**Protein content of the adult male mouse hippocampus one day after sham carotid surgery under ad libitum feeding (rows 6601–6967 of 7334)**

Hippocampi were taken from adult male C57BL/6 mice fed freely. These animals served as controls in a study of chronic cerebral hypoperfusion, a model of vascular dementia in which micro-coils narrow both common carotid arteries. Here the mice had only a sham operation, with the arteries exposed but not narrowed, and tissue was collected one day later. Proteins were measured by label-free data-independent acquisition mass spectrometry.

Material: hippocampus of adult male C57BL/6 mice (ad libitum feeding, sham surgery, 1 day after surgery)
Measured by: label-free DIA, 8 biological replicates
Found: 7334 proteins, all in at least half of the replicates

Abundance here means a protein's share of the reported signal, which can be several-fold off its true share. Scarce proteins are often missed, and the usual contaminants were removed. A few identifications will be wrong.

Spats2 [Q8K1N4]: 4.9 ppm; Stxbp4 [Q9WV89]: 4.9 ppm; Ints15 [Q8BGA7]: 4.9 ppm; Ttc33 [Q9D6K7]: 4.9 ppm; Sult1a1 [P52840]: 4.9 ppm; Scaf1 [Q5U4C3]: 4.9 ppm; Tmem278 [Q3TYP4]: 4.9 ppm; Brd2 [Q7JJ13]: 4.9 ppm; Bid [P70444]: 4.9 ppm; Mfsd2a [Q9DA75]: 4.9 ppm; Ugdh [O70475]: 4.9 ppm; Rfx5 [Q9JL61]: 4.9 ppm; Unkl [Q5FWH2]: 4.9 ppm; Rapgef5 [Q8C0Q9]: 4.9 ppm; Sptlc1 [O35704]: 4.8 ppm; Fgd1 [P52734]: 4.8 ppm; Sike1 [Q9CPR7]: 4.8 ppm; Prag1 [Q571I4]: 4.8 ppm; Med17 [Q8VCD5]: 4.8 ppm; Rcor1 [Q8CFE3]: 4.8 ppm; Ca8 [P28651]: 4.8 ppm; Bbs4 [Q8C1Z7]: 4.8 ppm; Fbxo31 [Q3TQF0]: 4.8 ppm; Syt6 [Q9R0N8]: 4.8 ppm; Foxo1 [Q9R1E0]: 4.8 ppm; Lamp5 [Q9D387]: 4.8 ppm; Mapk7 [Q9WVS8]: 4.8 ppm.
Cables2 [Q8K3M5]: 4.8 ppm; Nudt12 [Q9DCN1]: 4.8 ppm; Ddx28 [Q9CWT6]: 4.8 ppm; Mepce [Q8K3A9]: 4.8 ppm; Nhsl3 [A2A7S8]: 4.8 ppm; Bptf [A2A654]: 4.8 ppm; Mdn1 [J3QMC5]: 4.8 ppm; Tex264 [E9Q137]: 4.8 ppm; Tprn [A2AI08]: 4.7 ppm; Toe1 [Q9D2E2]: 4.7 ppm; Zc3h12b [G3X9I7]: 4.7 ppm; Hmbox1 [Q8BJA3]: 4.7 ppm; Tut7 [Q5BLK4]: 4.7 ppm; Znf281 [Q99LI5]: 4.7 ppm; Snx29 [Q9D3S3]: 4.7 ppm; Commd8 [Q9CZG3]: 4.7 ppm; Stat2 [Q9WVL2]: 4.7 ppm; Gng11 [P61953]: 4.7 ppm; Mrpl33 [Q9CQP0]: 4.7 ppm; Tmem59 [Q9QY73]: 4.7 ppm; Ddr1 [Q03146]: 4.7 ppm; Map2k5 [Q9WVS7]: 4.7 ppm; Lztr1 [Q9CQ33]: 4.7 ppm; Ppp1r8 [Q8R3G1]: 4.7 ppm; Pvr [Q8K094]: 4.7 ppm; Gpx3 [P46412]: 4.7 ppm; Ccdc149 [F6V035]: 4.7 ppm.
A2m [Q6GQT1]: 4.7 ppm; Ptpn6 [P29351]: 4.7 ppm; Cdh18 [E9Q9Q6]: 4.7 ppm; Dhrs3 [O88876]: 4.7 ppm; Plekhg1 [A0A5F8MPP0]: 4.7 ppm; Vav1 [P27870]: 4.7 ppm; Dusp22 [Q99N11]: 4.7 ppm; Ccdc9 [Q8VC31]: 4.7 ppm; Csrp2 [P97314]: 4.6 ppm; Hdac9 [Q99N13]: 4.6 ppm; Snx33 [Q4VAA7]: 4.6 ppm; Cacul1 [Q8R0X2]: 4.6 ppm; Tasp1 [Q8R1G1]: 4.6 ppm; Pkn2 [Q8BWW9]: 4.6 ppm; Crip1 [P63254]: 4.6 ppm; Trpc1 [Q61056]: 4.6 ppm; Dpf3 [P58269]: 4.6 ppm; Prmt2 [Q9R144]: 4.6 ppm; Smg5 [Q6ZPY2]: 4.6 ppm; Slx9 [P58468]: 4.6 ppm; Phospho2 [Q9D9M5]: 4.6 ppm; Znf330 [Q922H9]: 4.6 ppm; Bcap29 [Q61334]: 4.6 ppm; Dcn [P28654]: 4.6 ppm; Sh2d3c [Q9QZS8]: 4.6 ppm; Mtif3 [Q9CZD5]: 4.6 ppm; Foxp1 [P58462]: 4.6 ppm.
Dab2 [P98078]: 4.5 ppm; Pgap4 [Q91YV9]: 4.5 ppm; Wac [Q924H7]: 4.5 ppm; Fchsd2 [Q3USJ8]: 4.5 ppm; Nalcn [Q8BXR5]: 4.5 ppm; Cplx3 [Q8R1B5]: 4.5 ppm; Kcnn3 [P58391]: 4.5 ppm; Ehmt2 [Q9Z148]: 4.5 ppm; Arfrp1 [Q8BXL7]: 4.5 ppm; Gcc1 [Q9D4H2]: 4.4 ppm; Cggbp1 [Q8BHG9]: 4.4 ppm; Smad3 [Q8BUN5]: 4.4 ppm; Tmem178a [Q9CZ16]: 4.4 ppm; Nsun6 [Q7TS68]: 4.4 ppm; Ccdc120 [A2AEV7]: 4.4 ppm; Mme [Q61391]: 4.4 ppm; Lyrm1 [Q9CQB7]: 4.4 ppm; Rnaset2a/Rnaset2b [C0HKG5]: 4.4 ppm; Gabpa [Q00422]: 4.4 ppm; Tmem130 [Q6NXM3]: 4.4 ppm; Zbtb16 [Q3UQ17]: 4.4 ppm; Tmem135 [Q9CYV5]: 4.4 ppm; Coch [Q62507]: 4.4 ppm; Epn3 [Q91W69]: 4.4 ppm; Gtf2h3 [Q8VD76]: 4.4 ppm; Grin3a [A2AIR5]: 4.4 ppm; Cnn2 [Q08093]: 4.3 ppm.
Cstpp1 [Q8BHR8]: 4.3 ppm; Rspry1 [Q8BVR6]: 4.3 ppm; Asf1a [Q9CQE6]: 4.3 ppm; Znf22 [Q9ERU3]: 4.3 ppm; Peds1 [Q99LQ7]: 4.3 ppm; Il16 [O54824]: 4.3 ppm; Fam184a [E9PW83]: 4.3 ppm; Mindy3 [Q9CV28]: 4.3 ppm; Brd9 [Q3UQU0]: 4.3 ppm; Q8BGC1 (UPF0489 protein C5orf22 homolog): 4.3 ppm; Pum3 [Q8BKS9]: 4.3 ppm; Eml5 [Q8BQM8]: 4.3 ppm; Pnpla7 [A2AJ88]: 4.3 ppm; Clp1 [Q99LI9]: 4.3 ppm; Pard3 [Q99NH2]: 4.3 ppm; Tbc1d19 [Q8VDV7]: 4.3 ppm; Sptlc2 [P97363]: 4.3 ppm; B2m [P01887]: 4.3 ppm; Scyl3 [Q9DBQ7]: 4.3 ppm; Ppp2r1b [Q7TNP2]: 4.2 ppm; Arhgap25 [Q8BYW1]: 4.2 ppm; Gtf3c3 [Q3TMP1]: 4.2 ppm; Pid1 [Q3UBG2]: 4.2 ppm; Plek [Q9JHK5]: 4.2 ppm; Nes [Q6P5H2]: 4.2 ppm; Ptp4a3 [Q9D658]: 4.2 ppm; Glyctk [Q8QZY2]: 4.2 ppm.
Plod3 [Q9R0E1]: 4.2 ppm; Galnt9 [G3X942]: 4.2 ppm; Man1a1 [P45700]: 4.2 ppm; Atp11c [Q9QZW0]: 4.2 ppm; Spry4 [Q9WTP2]: 4.2 ppm; Unc5b [Q8K1S3]: 4.2 ppm; Man1b1 [A2AJ15]: 4.2 ppm; Brat1 [Q8C3R1]: 4.2 ppm; Ccser2 [Q3UHI0]: 4.2 ppm; Cfap410 [Q8C6G1]: 4.2 ppm; Chdh [Q8BJ64]: 4.1 ppm; Mcc [G3UW40]: 4.1 ppm; Rc3h1 [Q4VGL6]: 4.1 ppm; Smim12 [Q78RX3]: 4.1 ppm; Lsm6 [P62313]: 4.1 ppm; Nmd3 [Q99L48]: 4.1 ppm; Laptm4a [Q60961]: 4.1 ppm; Dnajc28 [Q8VCE1]: 4.1 ppm; Panx1 [Q9JIP4]: 4.1 ppm; Casp1 [P29452]: 4.1 ppm; Sfr1 [Q8BP27]: 4.1 ppm; Q8K207 (Uncharacterized protein C1orf21 homolog): 4.1 ppm; Rpgr [Q9R0X5]: 4.1 ppm; H2-K1 [P01901]: 4.1 ppm; Ccn2 [P29268]: 4.1 ppm; Slc45a4 [Q0P5V9]: 4.1 ppm; Rbm47 [Q91WT8]: 4.1 ppm.
Mmtag2 [Q99LX5]: 4.1 ppm; Srxn1 [Q9D975]: 4.1 ppm; Ints6 [Q6PCM2]: 4.1 ppm; Afap1l2 [Q5DTU0]: 4.1 ppm; Lsg1 [Q3UM18]: 4.1 ppm; Lrrc75a [Q7TSF4]: 4.1 ppm; Usp21 [Q9QZL6]: 4.1 ppm; Cdan1 [Q8CC12]: 4.1 ppm; Pecam1 [Q08481]: 4.1 ppm; Ptgs2 [Q05769]: 4.1 ppm; Sirt4 [Q8R216]: 4.1 ppm; Serpinf1 [P97298]: 4.1 ppm; Mtrf1l [Q8BJU9]: 4 ppm; Usp22 [Q5DU02]: 4 ppm; Stk3 [Q9JI10]: 4 ppm; Retreg1 [Q8VE91]: 4 ppm; Unc13b [Q9Z1N9]: 4 ppm; Srbd1 [Q497V5]: 4 ppm; Trpc6 [Q61143]: 4 ppm; Lig3 [P97386]: 4 ppm; Adgre5 [Q9Z0M6]: 4 ppm; Ankrd33b [Q3U0L2]: 4 ppm; Lifr [P42703]: 4 ppm; Phc3 [Q8CHP6]: 4 ppm; Zc3hav1 [Q3UPF5]: 4 ppm; Rabl2 [E9Q9D5]: 4 ppm; Ptrh1 [Q8BW00]: 4 ppm.
Tmem59l [Q7TNI2]: 3.9 ppm; Gtf2h2 [Q9JIB4]: 3.9 ppm; Neu1 [O35657]: 3.9 ppm; Slc36a1 [Q8K4D3]: 3.9 ppm; Palm3 [A2TJV2]: 3.9 ppm; Tnks [Q6PFX9]: 3.9 ppm; Osbpl5 [Q9ER64]: 3.9 ppm; Mettl1 [Q9Z120]: 3.9 ppm; Svil [Q8K4L3]: 3.9 ppm; Sh3pxd2b [A2AAY5]: 3.9 ppm; Fmn1 [Q05860]: 3.9 ppm; Zfyve27 [Q3TXX3]: 3.9 ppm; Cetn3 [O35648]: 3.9 ppm; Plcg2 [Q8CIH5]: 3.9 ppm; Cav2 [Q9WVC3]: 3.9 ppm; Nectin2 [P32507]: 3.9 ppm; Hltf [Q6PCN7]: 3.9 ppm; Lmf2 [Q8C3X8]: 3.9 ppm; Nbr1 [P97432]: 3.9 ppm; Ubr7 [Q8BU04]: 3.9 ppm; Tdp2 [Q9JJX7]: 3.9 ppm; Slc15a2 [Q9ES07]: 3.9 ppm; Znf148 [Q61624]: 3.9 ppm; Ptpn13 [Q64512]: 3.9 ppm; Kcnj16 [Q9Z307]: 3.9 ppm; Sfxn4 [Q925N1]: 3.8 ppm; Heatr1 [G3X9B1]: 3.8 ppm.
Slc2a6 [Q3UDF0]: 3.8 ppm; Naa12 [Q9CQX6]: 3.8 ppm; Hpf1 [Q8CFE2]: 3.8 ppm; Dock6 [Q8VDR9]: 3.8 ppm; Hdac8 [Q8VH37]: 3.8 ppm; Slc30a5 [Q8R4H9]: 3.8 ppm; Grb10 [Q60760]: 3.8 ppm; Thada [A8C756]: 3.8 ppm; Ext2 [P70428]: 3.8 ppm; Tmem209 [Q8BRG8]: 3.8 ppm; Q99KU6 (Bombesin receptor-activated protein C6orf89 homolog): 3.8 ppm; Lrrc24 [Q8BHA1]: 3.8 ppm; Wdr36 [Q3TAQ9]: 3.8 ppm; Mllt11 [P97783]: 3.8 ppm; Notch2 [O35516]: 3.8 ppm; St3gal5 [O88829]: 3.7 ppm; Stk11ip [Q3TAA7]: 3.7 ppm; Soat1 [Q61263]: 3.7 ppm; Vma12 [Q5SYH2]: 3.7 ppm; Irak1 [Q62406]: 3.7 ppm; Prr12 [E9PYL2]: 3.7 ppm; Glmp [Q9JHJ3]: 3.7 ppm; Golga1 [Q9CW79]: 3.7 ppm; Abhd13 [Q80UX8]: 3.7 ppm; Kctd12b [Q8C7J6]: 3.7 ppm; Timm21 [Q8CCM6]: 3.7 ppm; Retsat [Q64FW2]: 3.7 ppm.
Abcd4 [O89016]: 3.7 ppm; Neu3 [Q9JMH7]: 3.7 ppm; Tmem240 [B2RWJ3]: 3.7 ppm; Xrcc6 [P23475]: 3.7 ppm; Slc6a15 [Q8BG16]: 3.7 ppm; Ahsa2 [Q8N9S3]: 3.7 ppm; Tmbim6 [Q9D2C7]: 3.7 ppm; Kdm5a [Q3UXZ9]: 3.7 ppm; Eps8l1 [Q8R5F8]: 3.7 ppm; Timm8b [P62077]: 3.7 ppm; Nfyb [P63139]: 3.7 ppm; Zhx3 [Q8C0Q2]: 3.7 ppm; Map3k20 [Q9ESL4]: 3.7 ppm; Tmem25 [Q9DCF1]: 3.6 ppm; Capn10 [Q9ESK3]: 3.6 ppm; Nab2 [Q61127]: 3.6 ppm; Klf13 [Q9JJZ6]: 3.6 ppm; Sanbr [Q68FF0]: 3.6 ppm; Ric1 [Q69ZJ7]: 3.6 ppm; Gtf2e2 [Q9D902]: 3.6 ppm; Rragb [Q6NTA4]: 3.6 ppm; Megf10 [Q6DIB5]: 3.6 ppm; Kcnip3 [Q9QXT8]: 3.6 ppm; Nphp4 [P59240]: 3.6 ppm; Spats2l [Q91WJ7]: 3.6 ppm; Txndc16 [Q7TN22]: 3.6 ppm; Wdr73 [Q9CWR1]: 3.6 ppm.
Drp2 [Q05AA6]: 3.6 ppm; Lonrf2 [F6ZE64]: 3.6 ppm; Q91WD4 (UPF0415 protein C7orf25 homolog): 3.6 ppm; Zdhhc20 [Q5Y5T1]: 3.6 ppm; Arhgap20 [Q6IFT4]: 3.5 ppm; Psmg3 [Q9CZH3]: 3.5 ppm; Plg [P20918]: 3.5 ppm; Arf1 [P84078]: 3.5 ppm; Ucp3 [P56501]: 3.5 ppm; Znf219 [Q6IQX8]: 3.5 ppm; Zhx2 [Q8C0C0]: 3.5 ppm; Bet1l [O35153]: 3.5 ppm; Adamtsl1 [Q8BLI0]: 3.5 ppm; Mknk1 [O08605]: 3.5 ppm; Rrs1 [Q9CYH6]: 3.5 ppm; Unc5d [Q8K1S2]: 3.5 ppm; Acss3 [Q14DH7]: 3.5 ppm; Coprs [Q9CQ13]: 3.5 ppm; Dnajc12 [Q9R022]: 3.5 ppm; Med14 [A2ABV5]: 3.5 ppm; Camk1g [Q91VB2]: 3.5 ppm; Stox2 [Q499E5]: 3.5 ppm; Pcdhga4 [Q91XY4]: 3.5 ppm; Gtf2h1 [Q9DBA9]: 3.5 ppm; Upp1 [P52624]: 3.5 ppm; Ap4m1 [Q9JKC7]: 3.5 ppm; Mfsd10 [Q9D2V8]: 3.5 ppm.
Pja1 [O55176]: 3.4 ppm; Fam50a [Q9WV03]: 3.4 ppm; Chst2 [Q80WV3]: 3.4 ppm; 2700097O09Rik [Q6PGK3]: 3.4 ppm; Igtp [Q9DCE9]: 3.4 ppm; Phf3 [B2RQG2]: 3.4 ppm; Ints8 [Q80V86]: 3.4 ppm; Paxbp1 [P58501]: 3.4 ppm; Pde7a [P70453]: 3.4 ppm; Kank3 [Q9Z1P7]: 3.4 ppm; Krtcap2 [Q5RL79]: 3.4 ppm; Nop10 [Q9CQS2]: 3.4 ppm; Cep68 [Q8C0D9]: 3.4 ppm; Lrif1 [Q8CDD9]: 3.4 ppm; Mettl14 [Q3UIK4]: 3.4 ppm; Q5EBG8 (Uncharacterized protein C1orf50 homolog): 3.3 ppm; Ranbp17 [Q99NF8]: 3.3 ppm; Irs1 [P35569]: 3.3 ppm; Ly6g6e [Q8K1T6]: 3.3 ppm; Prkd3 [Q8K1Y2]: 3.3 ppm; Tmub1 [Q9JMG3]: 3.3 ppm; Ppp1r13l [Q5I1X5]: 3.3 ppm; Fhod3 [Q76LL6]: 3.3 ppm; Wtap [Q9ER69]: 3.3 ppm; Rcbtb2 [Q99LJ7]: 3.3 ppm; Dynlt1 [P51807]: 3.3 ppm; Casp6 [O08738]: 3.3 ppm.
Slc19a2 [Q9EQN9]: 3.3 ppm; Cpeb1 [P70166]: 3.3 ppm; Plekhf1 [Q3TB82]: 3.3 ppm; Dnaaf9 [Q7TT23]: 3.3 ppm; Lpin1 [Q91ZP3]: 3.2 ppm; Kiaa2013 [Q91X21]: 3.2 ppm; Ap5z1 [Q3U829]: 3.2 ppm; Mex3c [Q05A36]: 3.2 ppm; Oxa1l [Q8BGA9]: 3.2 ppm; Sra1 [Q80VJ2]: 3.2 ppm; Mb [P04247]: 3.2 ppm; Kifc3 [O35231]: 3.2 ppm; Higd2a [Q9CQJ1]: 3.2 ppm; Spata31f1b/Spata31f1c/Spata31f1d [C0HKD1]: 3.2 ppm; Ldhd [Q7TNG8]: 3.2 ppm; Nmnat2 [Q8BNJ3]: 3.2 ppm; Znf622 [Q91VY9]: 3.2 ppm; Ppwd1 [Q8CEC6]: 3.2 ppm; Ecd [Q9CS74]: 3.2 ppm; Fgf13 [P70377]: 3.2 ppm; Sema6b [O54951]: 3.2 ppm; Tmsb4x [P20065]: 3.2 ppm; Mcur1 [Q9CXD6]: 3.2 ppm; Pde1c [Q64338]: 3.1 ppm; Mief2 [Q5NCS9]: 3.1 ppm; Luzp2 [Q8BGY3]: 3.1 ppm; Pm20d1 [Q8C165]: 3.1 ppm.
Ddx54 [Q8K4L0]: 3.1 ppm; Slc30a6 [Q8BJM5]: 3.1 ppm; Tnxb [A0A5F8MPH8]: 3.1 ppm; Ppp1r14c [Q8R4S0]: 3.1 ppm; Zbtb7a [O88939]: 3.1 ppm; Ankrd49 [Q8VE42]: 3.1 ppm; Cd180 [Q62192]: 3.1 ppm; B3galnt1 [Q920V1]: 3.1 ppm; Limd1 [Q9QXD8]: 3.1 ppm; Wiz [O88286]: 3.1 ppm; Prdm8 [Q8BZ97]: 3.1 ppm; Pigo [Q9JJI6]: 3.1 ppm; Rfc4 [Q99J62]: 3.1 ppm; Slc24a3 [Q99PD7]: 3.1 ppm; Tcirg1 [Q9JHF5]: 3.1 ppm; Aldh16a1 [Q571I9]: 3.1 ppm.